## RILPL1, RILP-like protein 1, Bos taurus

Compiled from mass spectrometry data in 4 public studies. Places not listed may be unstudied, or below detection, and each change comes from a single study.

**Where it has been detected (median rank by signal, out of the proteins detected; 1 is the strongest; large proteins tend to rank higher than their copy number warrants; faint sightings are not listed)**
* myoblasts — no. 1600 of 4800 (1 study)
* testis — no. 2200 of 4400 (1 study)
* granulosa cells — no. 2600 of 4100 (1 study)
* kidney — no. 3400 of 5200 (1 study)